**Protein changes in human L3.6pl pancreatic cancer cells grown as 3D soft-agar spheroids versus 2D adherent culture**

L3.6pl is a highly metastatic human pancreatic adenocarcinoma cell line. Cells were grown either as ordinary adherent monolayers or seeded at clonal density in soft agar for six weeks. Under these conditions they form multicellular spheroids, which the authors use to enrich stem-like tumor-initiating cells. Whole-cell lysates from the two culture formats were compared by isobaric-tag proteomics.

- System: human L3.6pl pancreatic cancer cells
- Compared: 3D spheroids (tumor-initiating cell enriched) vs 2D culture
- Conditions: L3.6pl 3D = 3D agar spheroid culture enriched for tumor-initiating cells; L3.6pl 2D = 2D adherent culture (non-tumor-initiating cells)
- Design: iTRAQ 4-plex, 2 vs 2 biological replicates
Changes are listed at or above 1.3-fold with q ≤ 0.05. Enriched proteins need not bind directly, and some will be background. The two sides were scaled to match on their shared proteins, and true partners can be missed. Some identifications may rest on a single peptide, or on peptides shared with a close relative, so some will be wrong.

Of 727 proteins compared, 99 were enriched.

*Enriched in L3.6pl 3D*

| Gene name | Protein id | Name | Factor | Consistent replicates |
| --- | --- | --- | --- | --- |
| DMBT1 | Q9UGM3 | Scavenger receptor cysteine-rich domain-containing protein DMBT1 | 5.8-fold | 2/2 |
| PICALM | Q13492 | Phosphatidylinositol-binding clathrin assembly protein | 4.4-fold | 2/2 |
| PLAT | P00750 | Tissue-type plasminogen activator | 3.7-fold | 2/2 |
| MUC4 | Q99102 | Mucin-4 | 3-fold | 2/2 |
| S100A8 | P05109 | Protein S100-A8 | 2.9-fold | 2/2 |
| ANXA1 | P04083 | Annexin A1 | 2.9-fold | 2/2 |
| PGRMC1 | O00264 | Membrane-associated progesterone receptor component 1 | 2.6-fold | 2/2 |
| S100A9 | P06702 | Protein S100-A9 | 2.3-fold | 2/2 |
| FTH1 | P02794 | Ferritin heavy chain | 2.3-fold | 2/2 |
| AGR2 | O95994 | Anterior gradient protein 2 homolog | 2.3-fold | 2/2 |
| ARL1 | P40616 | ADP-ribosylation factor-like protein 1 | 2.2-fold | 2/2 |
| ENO2 | P09104 | Gamma-enolase | 2.2-fold | 2/2 |
| S100A6 | P06703 | Protein S100-A6 | 2.1-fold | 2/2 |
| S100A16 | Q96FQ6 | Protein S100-A16 | 2.1-fold | 2/2 |
| NDRG1 | Q92597 | Protein NDRG1 | 2-fold | 2/2 |
| CAPG | P40121 | Macrophage-capping protein | 2-fold | 2/2 |
| ERO1A | Q96HE7 | ERO1-like protein alpha | 2-fold | 2/2 |
| ALDH3A1 | P30838 | Aldehyde dehydrogenase, dimeric NADP-preferring | 2-fold | 2/2 |
| ATP1B1 | P05026 | Sodium/potassium-transporting ATPase subunit beta-1 | 2-fold | 2/2 |
| MOGS | Q13724 | Mannosyl-oligosaccharide glucosidase | 1.9-fold | 2/2 |
| FLOT2 | Q14254 | Flotillin-2 | 1.9-fold | 2/2 |
| ASS1 | P00966 | Argininosuccinate synthase | 1.9-fold | 2/2 |
| S100A14 | Q9HCY8 | Protein S100-A14 | 1.9-fold | 2/2 |
| CSTB | P04080 | Cystatin-B | 1.9-fold | 2/2 |
| PRDX5 | P30044 | Peroxiredoxin-5, mitochondrial | 1.9-fold | 2/2 |
| SERPINB1 | P30740 | Leukocyte elastase inhibitor | 1.8-fold | 2/2 |
| FLOT1 | O75955 | Flotillin-1 | 1.8-fold | 2/2 |
| MVP | Q14764 | Major vault protein | 1.8-fold | 2/2 |
| H1-0 | P07305 | Histone H1.0 | 1.7-fold | 2/2 |
| HSPB1 | P04792 | Heat shock protein beta-1 | 1.7-fold | 2/2 |
| CEACAM6 | P40199 | Cell adhesion molecule CEACAM6 | 1.7-fold | 2/2 |
| SULT1A2 | P50226 | Sulfotransferase 1A2 | 1.7-fold | 2/2 |
| CAST | P20810 | Calpastatin | 1.7-fold | 2/2 |
| ALDH3A2 | P51648 | Aldehyde dehydrogenase family 3 member A2 | 1.7-fold | 2/2 |
| HSPA1B | P0DMV9 | Heat shock 70 kDa protein 1B | 1.6-fold | 2/2 |
| UGP2 | Q16851 | UTP--glucose-1-phosphate uridylyltransferase | 1.6-fold | 2/2 |
| HLA-A | P04439 | HLA class I histocompatibility antigen, A alpha chain | 1.6-fold | 2/2 |
| ABHD14B | Q96IU4 | Putative protein-lysine deacylase ABHD14B | 1.6-fold | 2/2 |
| SOD2 | P04179 | Superoxide dismutase [Mn], mitochondrial | 1.6-fold | 2/2 |
| TACSTD2 | P09758 | Tumor-associated calcium signal transducer 2 | 1.6-fold | 2/2 |
| SDF2 | Q99470 | Stromal cell-derived factor 2 | 1.6-fold | 2/2 |
| RAB10 | P61026 | Ras-related protein Rab-10 | 1.6-fold | 2/2 |
| CTSD | P07339 | Cathepsin D | 1.6-fold | 2/2 |
| FABP5 | Q01469 | Fatty acid-binding protein 5 | 1.6-fold | 2/2 |
| IDH1 | O75874 | Isocitrate dehydrogenase [NADP] cytoplasmic | 1.6-fold | 2/2 |
| TST | Q16762 | Thiosulfate sulfurtransferase | 1.6-fold | 2/2 |
| ANXA11 | P50995 | Annexin A11 | 1.6-fold | 2/2 |
| PGM1 | P36871 | Phosphoglucomutase-1 | 1.5-fold | 2/2 |
| HSD17B12 | Q53GQ0 | Very-long-chain 3-oxoacyl-CoA reductase | 1.5-fold | 2/2 |
| ALDH7A1 | P49419 | Alpha-aminoadipic semialdehyde dehydrogenase | 1.5-fold | 2/2 |
| DNAJB11 | Q9UBS4 | DnaJ homolog subfamily B member 11 | 1.5-fold | 2/2 |
| ATP1B3 | P54709 | Sodium/potassium-transporting ATPase subunit beta-3 | 1.5-fold | 2/2 |
| FKBP2 | P26885 | Peptidyl-prolyl cis-trans isomerase FKBP2 | 1.5-fold | 2/2 |
| TKFC | Q3LXA3 | Triokinase/FMN cyclase | 1.5-fold | 2/2 |
| PAFAH1B2 | P68402 | Platelet-activating factor acetylhydrolase IB subunit alpha2 | 1.5-fold | 2/2 |
| PLPBP | O94903 | Pyridoxal phosphate homeostasis protein | 1.5-fold | 2/2 |
| TRIM29 | Q14134 | Tripartite motif-containing protein 29 | 1.5-fold | 2/2 |
| PGLS | O95336 | 6-phosphogluconolactonase | 1.5-fold | 2/2 |
| APMAP | Q9HDC9 | Adipocyte plasma membrane-associated protein | 1.5-fold | 2/2 |
| PGK1 | P00558 | Phosphoglycerate kinase 1 | 1.5-fold | 2/2 |
| SCRN1 | Q12765 | Secernin-1 | 1.5-fold | 2/2 |
| CAPNS1 | P04632 | Calpain small subunit 1 | 1.4-fold | 2/2 |
| PGK2 | P07205 | Phosphoglycerate kinase 2 | 1.4-fold | 2/2 |
| SH3BGRL | O75368 | Adapter SH3BGRL | 1.4-fold | 2/2 |
| PDIA3 | P30101 | Protein disulfide-isomerase A3 | 1.4-fold | 2/2 |
| CALR | P27797 | Calreticulin | 1.4-fold | 2/2 |
| CTNND1 | O60716 | Catenin delta-1 | 1.4-fold | 2/2 |
| GSS | P48637 | Glutathione synthetase | 1.4-fold | 2/2 |
| ITGA2 | P17301 | Integrin alpha-2 | 1.4-fold | 2/2 |
| CTNNA1 | P35221 | Catenin alpha-1 | 1.4-fold | 2/2 |
| RCN1 | Q15293 | Reticulocalbin-1 | 1.4-fold | 2/2 |
| HSPA5 | P11021 | Endoplasmic reticulum chaperone BiP | 1.4-fold | 2/2 |
| CMPK1 | P30085 | UMP-CMP kinase | 1.4-fold | 2/2 |
| IQGAP1 | P46940 | Ras GTPase-activating-like protein IQGAP1 | 1.4-fold | 2/2 |
| AK1 | P00568 | Adenylate kinase isoenzyme 1 | 1.4-fold | 2/2 |
| MACROH2A1 | O75367 | Core histone macro-H2A.1 | 1.4-fold | 2/2 |
| MPI | P34949 | Mannose-6-phosphate isomerase | 1.4-fold | 2/2 |
| HP1BP3 | Q5SSJ5 | Heterochromatin protein 1-binding protein 3 | 1.4-fold | 2/2 |
| SLC2A1 | P11166 | Solute carrier family 2, facilitated glucose transporter member 1 | 1.4-fold | 2/2 |
| PABPN1 | Q86U42 | Polyadenylate-binding protein 2 | 1.4-fold | 2/2 |
| VAT1 | Q99536 | Synaptic vesicle membrane protein VAT-1 homolog | 1.4-fold | 2/2 |
| TPD52L2 | O43399 | Tumor protein D54 | 1.4-fold | 2/2 |
| S100P | P25815 | Protein S100-P | 1.4-fold | 2/2 |
| DYNLRB1 | Q9NP97 | Dynein light chain roadblock-type 1 | 1.4-fold | 2/2 |
| TPD52 | P55327 | Tumor protein D52 | 1.4-fold | 2/2 |
| RAP1A | P62834 | Ras-related protein Rap-1A | 1.4-fold | 2/2 |
| S100A11 | P31949 | Protein S100-A11 | 1.3-fold | 2/2 |
| PTMS | P20962 | Parathymosin | 1.3-fold | 2/2 |
| PDXK | O00764 | Pyridoxal kinase | 1.3-fold | 2/2 |
| ATP1A1 | P05023 | Sodium/potassium-transporting ATPase subunit alpha-1 | 1.3-fold | 2/2 |
| ITGB1 | P05556 | Integrin beta-1 | 1.3-fold | 2/2 |
| CD9 | P21926 | CD9 antigen | 1.3-fold | 2/2 |
| PGD | P52209 | 6-phosphogluconate dehydrogenase, decarboxylating | 1.3-fold | 2/2 |
| UTS2 | O95399 | Urotensin-2 | 1.3-fold | 2/2 |
| HADHB | P55084 | Trifunctional enzyme subunit beta, mitochondrial | 1.3-fold | 2/2 |
| LGALS3BP | Q08380 | Galectin-3-binding protein | 1.3-fold | 2/2 |
| ACTR1A | P61163 | Alpha-centractin | 1.3-fold | 2/2 |
| NIBAN2 | Q96TA1 | Protein Niban 2 | 1.3-fold | 2/2 |
| COPB2 | P35606 | Coatomer subunit beta' | 1.3-fold | 2/2 |

Several hypoxia-responsive and glycolytic proteins rise in spheroids, including NDRG1, gamma-enolase (ENO2), PGK1 and ERO1A. Spheroid interiors are poorly oxygenated, so part of this shift may reflect oxygen and nutrient gradients rather than stemness as such. The calcium-binding proteins S100A8 and S100A9, together with the secretory and mucosal proteins DMBT1, MUC4 and AGR2, are also higher in the 3D cultures.